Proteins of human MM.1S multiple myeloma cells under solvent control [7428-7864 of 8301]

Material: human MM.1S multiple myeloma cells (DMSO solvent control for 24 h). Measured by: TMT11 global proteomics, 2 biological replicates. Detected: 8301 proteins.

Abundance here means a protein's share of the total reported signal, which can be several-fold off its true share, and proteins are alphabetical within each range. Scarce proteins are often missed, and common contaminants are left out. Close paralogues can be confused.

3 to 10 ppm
gene	accession	protein_name
A2ML1	A8K2U0	Alpha-2-macroglobulin-like protein 1
ABCA5	Q8WWZ7	Cholesterol transporter ABCA5
ABCC5	O15440	ATP-binding cassette sub-family C member 5
ACAP3	Q96P50	Arf-GAP with coiled-coil, ANK repeat and PH domain-containing protein 3
ACTC1/ACTG2/ACTA1/…	P68032	Actin, alpha cardiac muscle 1
ADAT2	Q7Z6V5	tRNA-specific adenosine deaminase 2
AEN	Q8WTP8	Apoptosis-enhancing nuclease
AHR	P35869	Aryl hydrocarbon receptor
AKIRIN2	Q53H80	Akirin-2
AKR1D1	P51857	Aldo-keto reductase family 1 member D1
ALG10B/ALG10	Q5I7T1	Dol-P-Glc:Glc(2)Man(9)GlcNAc(2)-PP-Dol alpha-1,2-glucosyltransferase
ALKBH1	Q13686	Nucleic acid dioxygenase ALKBH1
ALOX5AP	P20292	Arachidonate 5-lipoxygenase-activating protein
AMMECR1L	Q6DCA0	AMMECR1-like protein
ANKEF1	Q9NU02	Ankyrin repeat and EF-hand domain-containing protein 1
APBB2	Q92870	Amyloid beta precursor protein binding family B member 2
APC2	O95996	Adenomatous polyposis coli protein 2
APLP2	Q06481	Amyloid beta precursor like protein 2
APOBR	Q0VD83	Apolipoprotein B receptor
ARHGEF39	Q8N4T4	Rho guanine nucleotide exchange factor 39
ARL13B	Q3SXY8	ADP-ribosylation factor-like protein 13B
ARL15	Q9NXU5	ADP-ribosylation factor-like protein 15
ASB8	Q9H765	Ankyrin repeat and SOCS box protein 8
ASPHD2	Q6ICH7	Aspartate beta-hydroxylase domain-containing protein 2
ASTE1	Q2TB18	Single-strand DNA endonuclease ASTE1
ATAT1	Q5SQI0	Alpha-tubulin N-acetyltransferase 1
ATRAID	Q6UW56	All-trans retinoic acid-induced differentiation factor
AZI2	Q9H6S1	5-azacytidine-induced protein 2
B3GALT6	Q96L58	Beta-1,3-galactosyltransferase 6
B4GALT7	Q9UBV7	Beta-1,4-galactosyltransferase 7
BBLN	Q9BUW7	Bublin coiled-coil protein
BBS1	Q8NFJ9	BBSome complex member BBS1
BCL2L12	Q9HB09	Bcl-2-like protein 12
BCL3	P20749	B-cell lymphoma 3 protein
BCORL1	Q5H9F3	BCL-6 corepressor-like protein 1
BLZF1	Q9H2G9	Golgin-45
BMF	Q96LC9	Bcl-2-modifying factor
BRF2	Q9HAW0	Transcription factor IIIB 50 kDa subunit
BTBD3	Q9Y2F9	BTB/POZ domain-containing protein 3
C2orf88	Q9BSF0	Small membrane A-kinase anchor protein
C6orf47	O95873	Uncharacterized protein C6orf47
CA13	Q8N1Q1	Carbonic anhydrase 13
CACNB4	A0A1B0GTP5	Voltage-dependent L-type calcium channel subunit beta-4
CASTOR2	A6NHX0	Cytosolic arginine sensor for mTORC1 subunit 2
CAV2	P51636	Caveolin-2
CCDC126	Q96EE4	Coiled-coil domain-containing protein 126
CCDC85C	A6NKD9	Coiled-coil domain-containing protein 85C
CCL5	P13501	C-C motif chemokine 5
CD200R1	Q8TD46	Cell surface glycoprotein CD200 receptor 1
CDC6	Q99741	Cell division control protein 6 homolog
CDIP1	Q9H305	Cell death-inducing p53-target protein 1
CDK19	Q9BWU1	Cyclin-dependent kinase 19
CDKN3	Q16667	Cyclin-dependent kinase inhibitor 3
CDS1	Q92903	Phosphatidate cytidylyltransferase 1
CDS2	O95674	Phosphatidate cytidylyltransferase 2
CDT1	Q9H211	DNA replication factor Cdt1
CEBPB	P17676	CCAAT/enhancer-binding protein beta
CELSR1	Q9NYQ6	Cadherin EGF LAG seven-pass G-type receptor 1
CEP57L1	Q8IYX8	Centrosomal protein CEP57L1
CEP72	Q9P209	Centrosomal protein of 72 kDa
CES3	Q6UWW8	Carboxylesterase 3
CKS2	P33552	Cyclin-dependent kinases regulatory subunit 2
CLOCK	O15516	Circadian locomoter output cycles protein kaput
CNKSR1	Q969H4	Connector enhancer of kinase suppressor of ras 1
CNTNAP1	P78357	Contactin-associated protein 1
COX18	Q8N8Q8	Cytochrome c oxidase assembly protein COX18, mitochondrial
CRAMP1	Q96RY5	Protein cramped-like
CRTC3	Q6UUV7	CREB-regulated transcription coactivator 3
CRY2	Q49AN0	Cryptochrome-2
CSNK1G3	Q9Y6M4	Casein kinase I isoform gamma-3
CTNNBIP1	Q9NSA3	Beta-catenin-interacting protein 1
CTNS	O60931	Cystinosin
CTSL	P07711	Procathepsin L
CYB5R2	Q6BCY4	NADH-cytochrome b5 reductase 2
DAPK3	O43293	Death-associated protein kinase 3
DBF4	Q9UBU7	Protein DBF4 homolog A
DDX12P	Q92771	Putative ATP-dependent DNA helicase DDX12
DEDD	O75618	Death effector domain-containing protein
DEGS1	O15121	Sphingolipid delta(4)-desaturase DES1
DGKH	Q86XP1	Diacylglycerol kinase eta
DISC1	Q9NRI5	Disrupted in schizophrenia 1 protein
DMAC1	Q96GE9	Distal membrane-arm assembly complex protein 1
DMXL2	Q8TDJ6	DmX-like protein 2
DNAAF2	Q9NVR5	Protein kintoun
DNAJC15	Q9Y5T4	DnaJ homolog subfamily C member 15
DNAJC24	Q6P3W2	DnaJ homolog subfamily C member 24
DNAL1	Q4LDG9	Dynein axonemal light chain 1
DNLZ	Q5SXM8	DNL-type zinc finger protein
DTNB	O60941	Dystrobrevin beta
DTX3	Q8N9I9	Probable E3 ubiquitin-protein ligase DTX3
EEF1AKMT1	Q8WVE0	EEF1A lysine methyltransferase 1
EIF2AK1	Q9BQI3	Eukaryotic translation initiation factor 2-alpha kinase 1
ELOVL1	Q9BW60	Very long chain fatty acid elongase 1
ENPP1	P22413	Ectonucleotide pyrophosphatase/phosphodiesterase family member 1
ENTPD5	O75356	Nucleoside diphosphate phosphatase ENTPD5
ESCO1	Q5FWF5	N-acetyltransferase ESCO1
EVC	P57679	EvC complex member EVC
EXT2	Q93063	Exostosin-2
EYA1	Q99502	Protein phosphatase EYA1
EYA4	O95677	Protein phosphatase EYA4
F8	P00451	Coagulation factor VIII
FAHD2B	Q6P2I3	Oxaloacetate tautomerase FAHD2B, mitochondrial
FAM120C	Q9NX05	Constitutive coactivator of PPAR-gamma-like protein 2
FAM219A	Q8IW50	Protein FAM219A
FAM234A	Q9H0X4	Protein FAM234A
FAM3A	P98173	Protein FAM3A
FAM83D	Q9H4H8	Protein FAM83D
FANCG	O15287	Fanconi anemia group G protein
FAR2	Q96K12	Fatty acyl-CoA reductase 2
FBXL4	Q9UKA2	F-box/LRR-repeat protein 4
FBXO46	Q6PJ61	F-box only protein 46
FERMT2	Q96AC1	Fermitin family homolog 2
FITM2	Q8N6M3	Acyl-coenzyme A diphosphatase FITM2
FZD6	O60353	Frizzled-6
GAREM1	Q9H706	GRB2-associated and regulator of MAPK protein 1
GBP3	Q9H0R5	Guanylate-binding protein 3
GBP6	Q6ZN66	Guanylate-binding protein 6
GPAM	Q9HCL2	Glycerol-3-phosphate acyltransferase 1, mitochondrial
GPC1	P35052	Glypican-1
GRIP1	Q9Y3R0	Glutamate receptor-interacting protein 1
GSDME	O60443	Gasdermin-E
HABP2	Q14520	Factor VII-activating protease
HAPSTR1	Q14CZ0	HUWE1-associated protein modifying stress responses 1
HID1	Q8IV36	Protein HID1
HMOX1	P09601	Heme oxygenase 1
HSP90AA4P	Q58FG1	Putative heat shock protein HSP 90-alpha A4
HYLS1	Q96M11	Centriolar and ciliogenesis-associated protein HYLS1
IFFO2/IFFO1	Q5TF58	Intermediate filament family orphan 2
IFIT3	O14879	Interferon-induced protein with tetratricopeptide repeats 3
IFT122	Q9HBG6	Intraflagellar transport protein 122 homolog
IGF2BP3	O00425	Insulin-like growth factor 2 mRNA-binding protein 3
IGFBP3	P17936	Insulin-like growth factor-binding protein 3
IL17RA	Q96F46	Interleukin-17 receptor A
IQCE	Q6IPM2	IQ domain-containing protein E
JMJD7/PLA2G4B	P0C870	Bifunctional peptidase and (3S)-lysyl hydroxylase JMJD7
JTB	O76095	Protein JTB
JUN	P05412	Transcription factor Jun
KCTD2	Q14681	BTB/POZ domain-containing protein KCTD2
KIAA1328	Q86T90	Protein hinderin
KIAA1586	Q9HCI6	E3 SUMO-protein ligase KIAA1586
KLF2	Q9Y5W3	Krueppel-like factor 2
KLHL36	Q8N4N3	Kelch-like protein 36
LARGE1	O95461	Xylosyl- and glucuronyltransferase LARGE1
LIMK1	P53667	LIM domain kinase 1
LINC02872	A2RU37	Uncharacterized protein encoded by LINC02872
LMAN2L	Q9H0V9	VIP36-like protein
LRMDA	A0A087WWI0	Leucine-rich melanocyte differentiation-associated protein
LSM11	P83369	U7 snRNA-associated Sm-like protein LSm11
MAFF	Q9ULX9	Transcription factor MafF
MAGEH1	Q9H213	Melanoma-associated antigen H1
MAGI3	Q5TCQ9	Membrane-associated guanylate kinase, WW and PDZ domain-containing protein 3
MANEAL	Q5VSG8	Glycoprotein endo-alpha-1,2-mannosidase-like protein
MBLAC1	A4D2B0	Metallo-beta-lactamase domain-containing protein 1
MBNL2	Q5VZF2	Muscleblind-like protein 2
ME3	Q16798	NADP-dependent malic enzyme, mitochondrial
MED17	Q9NVC6	Mediator of RNA polymerase II transcription subunit 17
MED31	Q9Y3C7	Mediator of RNA polymerase II transcription subunit 31
METTL8	Q9H825	tRNA N(3)-cytidine methyltransferase METTL8, mitochondrial
MFSD3	Q96ES6	Major facilitator superfamily domain-containing protein 3
MGST1	P10620	Microsomal glutathione S-transferase 1
MLLT10	P55197	Protein AF-10
MPHOSPH9	Q99550	M-phase phosphoprotein 9
MPLKIP	Q8TAP9	M-phase-specific PLK1-interacting protein
MTA3	Q9BTC8	Metastasis-associated protein MTA3
MTERF2	Q49AM1	Transcription termination factor 2, mitochondrial
MTURN	Q8N3F0	Maturin
MYB	P10242	Transcriptional activator Myb
MYH11	P35749	Myosin-11
MYO1F	O00160	Unconventional myosin-If
NAB1	Q13506	NGFI-A-binding protein 1
NCKAP5	O14513	Nck-associated protein 5
NDUFAF6	Q330K2	NADH dehydrogenase (ubiquinone) complex I, assembly factor 6
NFIA	Q12857	Nuclear factor 1 A-type
NLRX1	Q86UT6	NLR family member X1
NRBP2	Q9NSY0	Nuclear receptor-binding protein 2
NSUN3	Q9H649	tRNA (cytosine(34)-C(5))-methyltransferase, mitochondrial
OPLAH	O14841	5-oxoprolinase
OSBPL10	Q9BXB5	Oxysterol-binding protein-related protein 10
OSBPL5	Q9H0X9	Oxysterol-binding protein-related protein 5
OTULINL	Q9NUU6	Inactive ubiquitin thioesterase OTULINL
P4HA2	O15460	Prolyl 4-hydroxylase subunit alpha-2
PARD3B	Q8TEW8	Partitioning defective 3 homolog B
PARD6B	Q9BYG5	Partitioning defective 6 homolog beta
PARP16	Q8N5Y8	Protein mono-ADP-ribosyltransferase PARP16
PCBD1	P61457	Pterin-4-alpha-carbinolamine dehydratase
PCBP4	P57723	Poly(rC)-binding protein 4
PCDH1	Q08174	Protocadherin-1
PCMTD2	Q9NV79	Protein-L-isoaspartate O-methyltransferase domain-containing protein 2
PDE4A	P27815	3',5'-cyclic-AMP phosphodiesterase 4A
PDSS1	Q5T2R2	All trans-polyprenyl-diphosphate synthase PDSS1
PEAK1	Q9H792	Inactive tyrosine-protein kinase PEAK1
PER2	O15055	Period circadian protein homolog 2
PEX12	O00623	Peroxisome assembly protein 12
PHACTR2	O75167	Phosphatase and actin regulator 2
PHF11	Q9UIL8	PHD finger protein 11
PHLPP1	O60346	PH domain leucine-rich repeat-containing protein phosphatase 1
PIAS3	Q9Y6X2	E3 SUMO-protein ligase PIAS3
PIGQ	Q9BRB3	Phosphatidylinositol N-acetylglucosaminyltransferase subunit Q
PIP5K1B	O14986	Phosphatidylinositol 4-phosphate 5-kinase type-1 beta
PKIA	P61925	cAMP-dependent protein kinase inhibitor alpha
PLEKHB2	Q96CS7	Pleckstrin homology domain-containing family B member 2
PLK4	O00444	Serine/threonine-protein kinase PLK4
POLI	Q9UNA4	DNA polymerase iota
POMGNT1	Q8WZA1	Protein O-linked-mannose beta-1,2-N-acetylglucosaminyltransferase 1
PPFIA3	O75145	Liprin-alpha-3
PPM1K	Q8N3J5	Protein phosphatase Mn(2+)-dependent 1K
PPP1R15B	Q5SWA1	Protein phosphatase 1 regulatory subunit 15B
PPTC7	Q8NI37	Protein phosphatase PTC7 homolog
PRAF2	O60831	PRA1 family protein 2
PRICKLE2	Q7Z3G6	Prickle-like protein 2
PRKCQ	Q04759	Protein kinase C theta type
PRKD1	Q15139	Serine/threonine-protein kinase D1
PTOV1	Q86YD1	Prostate tumor-overexpressed gene 1 protein
PTPRN2	Q92932	Receptor-type tyrosine-protein phosphatase N2
PXMP2	Q9NR77	Peroxisomal membrane protein 2
RAB2B	Q8WUD1	Ras-related protein Rab-2B
RASSF1	Q9NS23	Ras association domain-containing protein 1
RASSF3	Q86WH2	Ras association domain-containing protein 3
RBM23	Q86U06	Probable RNA-binding protein 23
RCAN3	Q9UKA8	Calcipressin-3
RESF1	Q9HCM1	Retroelement silencing factor 1
REV3L	O60673	DNA polymerase zeta catalytic subunit
REX1BD	Q96EN9	Required for excision 1-B domain-containing protein
RFWD3	Q6PCD5	E3 ubiquitin-protein ligase RFWD3
RGS12	O14924	Regulator of G-protein signaling 12
RHBDD1	Q8TEB9	Rhomboid-related protein 4
RHOQ	P17081	Rho-related GTP-binding protein RhoQ
RILP	Q96NA2	Rab-interacting lysosomal protein
RMND5B	Q96G75	E3 ubiquitin-protein transferase RMND5B
RNF167	Q9H6Y7	E3 ubiquitin-protein ligase RNF167
RNFT2	Q96EX2	E3 ubiquitin-protein ligase RNFT2
RPGRIP1L	Q68CZ1	Protein fantom
RSAD1	Q9HA92	Radical S-adenosyl methionine domain-containing protein 1, mitochondrial
SCMH1	Q96GD3	Polycomb protein SCMH1
SEL1L3	Q68CR1	Protein sel-1 homolog 3
SELL	P14151	L-selectin
SERINC1	Q9NRX5	Serine incorporator 1
SERPINB10	P48595	Serpin B10
SH2D3A	Q9BRG2	SH2 domain-containing protein 3A
SH3BP4	Q9P0V3	SH3 domain-binding protein 4
SH3RF3	Q8TEJ3	E3 ubiquitin-protein ligase SH3RF3
SHLD2	Q86V20	Shieldin complex subunit 2
SIK2	Q9H0K1	Serine/threonine-protein kinase SIK2
SKI	P12755	Ski oncogene
SLC11A2	P49281	Natural resistance-associated macrophage protein 2
SLC16A7	O60669	Monocarboxylate transporter 2
SLC2A13	Q96QE2	Proton myo-inositol cotransporter
SLC30A7	Q8NEW0	Zinc transporter 7
SLC35A3	A0A1W2PNF0	UDP-N-acetylglucosamine transporter
SLC39A8	Q9C0K1	Metal cation symporter ZIP8
SLC41A3	Q96GZ6	Solute carrier family 41 member 3
SLC52A2	Q9HAB3	Solute carrier family 52, riboflavin transporter, member 2
SMIM19	Q96E16	Small integral membrane protein 19
SMIM8	Q96KF7	Small integral membrane protein 8
SMOC1	Q9H4F8	SPARC-related modular calcium-binding protein 1
SMPD2	O60906	Sphingomyelin phosphodiesterase 2
SNAPC1	Q16533	snRNA-activating protein complex subunit 1
SPATA2	Q9UM82	Spermatogenesis-associated protein 2
SPI1	P17947	Transcription factor PU.1
SPINT2	O43291	Kunitz-type protease inhibitor 2
SPRED2	Q7Z698	Sprouty-related, EVH1 domain-containing protein 2
SPSB3	Q6PJ21	SPRY domain-containing SOCS box protein 3
SPTB	P11277	Spectrin beta chain, erythrocytic
SS18L1	O75177	Calcium-responsive transactivator
SSH1	Q8WYL5	Protein phosphatase Slingshot homolog 1
ST3GAL5	Q9UNP4	Lactosylceramide alpha-2,3-sialyltransferase
STARD13	Q9Y3M8	StAR-related lipid transfer protein 13
STING1	Q86WV6	Stimulator of interferon genes protein
STK16	O75716	Serine/threonine-protein kinase 16
STOML1	Q9UBI4	Stomatin-like protein 1
SWSAP1	Q6NVH7	ATPase SWSAP1
SYPL1	Q16563	Synaptophysin-like protein 1
TAF13	Q15543	Transcription initiation factor TFIID subunit 13
TAFAZZIN	Q16635	Tafazzin
TANC1	Q9C0D5	Protein TANC1
TANC2	Q9HCD6	Protein TANC2
TASL	Q9HAI6	TLR adapter interacting with SLC15A4 on the lysosome
TBC1D20	Q96BZ9	TBC1 domain family member 20
TCF4	P15884	Transcription factor 4
TEF	Q10587	Thyrotroph embryonic factor
TGFB1	P01137	Transforming growth factor beta-1 proprotein
TICRR	Q7Z2Z1	Treslin
TM2D3	Q9BRN9	TM2 domain-containing protein 3
TMCC1	O94876	Transmembrane and coiled-coil domains protein 1
TMCO3	Q6UWJ1	Transmembrane and coiled-coil domain-containing protein 3
TMEM161B	Q8NDZ6	Transmembrane protein 161B
TMEM222	Q9H0R3	Transmembrane protein 222
TMEM230	Q96A57	Transmembrane protein 230
TMEM237	Q96Q45	Transmembrane protein 237
TMEM38A	Q9H6F2	Trimeric intracellular cation channel type A
TMEM9	Q9P0T7	Proton-transporting V-type ATPase complex assembly regulator TMEM9
TMTC3	Q6ZXV5	Protein O-mannosyl-transferase TMTC3
TNKS2	Q9H2K2	Poly [ADP-ribose] polymerase tankyrase-2
TOMM7	Q9P0U1	Mitochondrial import receptor subunit TOM7 homolog
TOP1MT	Q969P6	DNA topoisomerase I, mitochondrial
TOR4A	Q9NXH8	Torsin-4A
TP53I11	E9PIK4	Tumor protein p53-inducible protein 11
TP53INP1	Q96A56	Tumor protein p53-inducible nuclear protein 1
TPCN1	Q9ULQ1	Two pore channel protein 1
TRIM14	Q14142	Tripartite motif-containing protein 14
TSPAN7	P41732	Tetraspanin-7
TTC3	P53804	E3 ubiquitin-protein ligase TTC3
TTC8	Q8TAM2	Tetratricopeptide repeat protein 8
TUBB6	Q9BUF5	Tubulin beta-6 chain
UBE2W	Q96B02	Ubiquitin-conjugating enzyme E2 W
UBXN11	Q5T124	UBX domain-containing protein 11
USP32/USP6	Q8NFA0	Ubiquitin carboxyl-terminal hydrolase 32
VAV2	P52735	Guanine nucleotide exchange factor VAV2
VCPKMT	Q9H867	Protein N-lysine methyltransferase METTL21D
VWA5A	O00534	von Willebrand factor A domain-containing protein 5A
WDR87	Q6ZQQ6	WD repeat-containing protein 87
WHR1	P49842	Winged helix repair factor 1
WWC2	Q6AWC2	Protein WWC2
XK	P51811	Endoplasmic reticulum membrane adapter protein XK
YAE1	Q9NRH1	Protein YAE1 homolog
YAP1	P46937	Transcriptional coactivator YAP1
YIPF1	Q9Y548	Protein YIPF1
ZBED5	Q49AG3	Zinc finger BED domain-containing protein 5
ZBED6	P86452	Zinc finger BED domain-containing protein 6
ZBTB48	P10074	Zinc finger and BTB domain-containing protein 48
ZBTB9	Q96C00	Zinc finger and BTB domain-containing protein 9
ZC3H12C	Q9C0D7	Probable ribonuclease ZC3H12C
ZC3H3	Q8IXZ2	Zinc finger CCCH domain-containing protein 3
ZC4H2	Q9NQZ6	Zinc finger C4H2 domain-containing protein
ZFYVE27	Q5T4F4	Protrudin
ZFYVE9	O95405	Zinc finger FYVE domain-containing protein 9
ZKSCAN8	Q15776	Zinc finger protein with KRAB and SCAN domains 8
ZMAT5	Q9UDW3	Zinc finger matrin-type protein 5
ZNF124	Q15973	Zinc finger protein 124
ZNF146	Q15072	Zinc finger protein OZF
ZNF174	Q15697	Zinc finger protein 174
ZNF3	P17036	Zinc finger protein 3
ZNF511	Q8NB15	Zinc finger protein 511
ZNF76	P36508	Zinc finger protein 76
ZSCAN25	Q6NSZ9	Zinc finger and SCAN domain-containing protein 25
ZXDC	Q2QGD7	Zinc finger protein ZXDC

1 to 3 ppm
gene	accession	name
AIM2	O14862	Interferon-inducible protein AIM2
ANGEL1	Q9UNK9	Protein angel homolog 1
ANKRD13C	Q8N6S4	Ankyrin repeat domain-containing protein 13C
AP5M1	Q9H0R1	AP-5 complex subunit mu-1
ARHGEF40	Q8TER5	Rho guanine nucleotide exchange factor 40
ASB3	Q9Y575	Ankyrin repeat and SOCS box protein 3
ATN1	P54259	Atrophin-1
BLTP1	Q2LD37	Bridge-like lipid transfer protein family member 1
C15orf61	A6NNL5	Uncharacterized protein C15orf61
C1orf198	Q9H425	Uncharacterized protein C1orf198
C1orf43	Q9BWL3	Protein C1orf43
CCDC120	Q96HB5	Coiled-coil domain-containing protein 120
CCDC18	Q5T9S5	Coiled-coil domain-containing protein 18
CDADC1	Q9BWV3	Cytidine and dCMP deaminase domain-containing protein 1
CDK11A	Q9UQ88	Cyclin-dependent kinase 11A
CREBRF	Q8IUR6	CREB3 regulatory factor
CSAD	Q9Y600	Cysteine sulfinic acid decarboxylase
CTSF	Q9UBX1	Cathepsin F
CYRIA	Q9H0Q0	CYFIP-related Rac1 interactor A
DAZAP2	Q15038	DAZ-associated protein 2
DEPDC1B	Q8WUY9	DEP domain-containing protein 1B
DNAJC6	O75061	Auxilin
DYNC2H1	Q8NCM8	Cytoplasmic dynein 2 heavy chain 1
E2F1	Q01094	Transcription factor E2F1
E2F7	Q96AV8	Transcription factor E2F7
ELF4	Q99607	ETS-related transcription factor Elf-4
ENKD1	Q9H0I2	Enkurin domain-containing protein 1
EPM2A	O95278	Laforin
FADS1/FADS2	O60427	Acyl-CoA (8-3)-desaturase
FAM168A	Q92567	Protein FAM168A
FAM171A1	Q5VUB5	Protein FAM171A1
FAM185A	Q8N0U4	Protein FAM185A
FBXW4	P57775	F-box/WD repeat-containing protein 4
FOXN2	P32314	Forkhead box protein N2
GALNS	P34059	N-acetylgalactosamine-6-sulfatase
GLMP	Q8WWB7	Glycosylated lysosomal membrane protein
GPANK1	O95872	G patch domain and ankyrin repeat-containing protein 1
GPAT2	Q6NUI2	Glycerol-3-phosphate acyltransferase 2, mitochondrial
GSTA2/GSTA1	P09210	Glutathione S-transferase A2
GTDC1	Q4AE62	tRNA-queuosine alpha-mannosyltransferase
GTF2IRD1	Q9UHL9	General transcription factor II-I repeat domain-containing protein 1
H7C0C1	H7C0C1	ATP synthase peripheral stalk subunit OSCP, mitochondrial
HERC6	Q8IVU3	Probable E3 ubiquitin-protein ligase HERC6
HOMEZ	Q8IX15	Homeobox and leucine zipper protein Homez
ITPR1	Q14643	Inositol 1,4,5-trisphosphate-gated calcium channel ITPR1
KLHDC2	Q9Y2U9	Kelch domain-containing protein 2
KMO	O15229	Kynurenine 3-monooxygenase
LYST	Q99698	Lysosomal-trafficking regulator
MAML1	Q92585	Mastermind-like protein 1
MOB3C	Q70IA8	MOB kinase activator 3C
MX2	P20592	Interferon-induced GTP-binding protein Mx2
NCBP2AS2	Q69YL0	Protein NCBP2AS2
NECTIN3	Q9NQS3	Nectin-3
NEK2	P51955	Serine/threonine-protein kinase Nek2
NHSL2	Q5HYW2	NHS-like protein 2
NIPA1	Q7RTP0	Magnesium transporter NIPA1
NKD2	Q969F2	Protein naked cuticle homolog 2
PEX13	Q92968	Peroxisomal membrane protein PEX13
PIGA	P37287	Phosphatidylinositol N-acetylglucosaminyltransferase subunit A
PPT2	A0A0G2JH76	Lysosomal thioesterase PPT2
PRMT6	Q96LA8	Protein arginine N-methyltransferase 6
PSEN2	P49810	Presenilin-2
PTDSS2	Q9BVG9	Phosphatidylserine synthase 2
RAC3	P60763	Ras-related C3 botulinum toxin substrate 3
RAD54B	Q9Y620	DNA repair and recombination protein RAD54B
RPUSD1	Q9UJJ7	RNA pseudouridylate synthase domain-containing protein 1
SAMD12	Q8N8I0	Sterile alpha motif domain-containing protein 12
SCAP	Q12770	Sterol regulatory element-binding protein cleavage-activating protein
SCD5	Q86SK9	Stearoyl-CoA desaturase 5
SETD5	Q9C0A6	Histone-lysine N-methyltransferase SETD5
SGSM3	Q96HU1	Small G protein signaling modulator 3
SGTB	Q96EQ0	Small glutamine-rich tetratricopeptide repeat-containing protein beta
SLC25A30	Q5SVS4	Kidney mitochondrial carrier protein 1
SLC25A44	Q96H78	Solute carrier family 25 member 44
SLC30A6	Q6NXT4	Zinc transporter 6
SLC35A5	Q9BS91	UDP-sugar transporter protein SLC35A5
SLC35D1	Q9NTN3	Nucleotide sugar transporter SLC35D1
SLC35E2B	P0CK96	Solute carrier family 35 member E2B
SLC67A1	Q96BI1	Solute carrier family 67 member A1
SNAPC3	Q92966	snRNA-activating protein complex subunit 3
SNX24	Q9Y343	Sorting nexin-24
SRD5A3	Q9H8P0	Polyprenal reductase
SREBF1	P36956	Sterol regulatory element-binding protein 1
STRIP2	Q9ULQ0	Striatin-interacting protein 2
TCEA2	Q15560	Transcription elongation factor A protein 2
THAP9	Q9H5L6	DNA transposase THAP9
TMEM120B	A0PK00	Transmembrane protein 120B
TMEM147	Q9BVK8	BOS complex subunit TMEM147
TMEM39A	Q9NV64	Transmembrane protein 39A
TRIM68	Q6AZZ1	E3 ubiquitin-protein ligase TRIM68
TSPAN14	Q8NG11	Tetraspanin-14
WIPF2	Q8TF74	WAS/WASL-interacting protein family member 2
ZDHHC7	Q9NXF8	Palmitoyltransferase ZDHHC7
ZNF276	Q8N554	Zinc finger protein 276
ZNF516	Q92618	Zinc finger protein 516
ZNF524	Q96C55	Zinc finger protein 524
ZNF552/ZNF814	Q9H707	Zinc finger protein 552
ZNF580	Q9UK33	Zinc finger protein 580
ZNF608	Q9ULD9	Zinc finger protein 608
ZNF629	Q9UEG4	Zinc finger protein 629
ZNF696	Q9H7X3	Zinc finger protein 696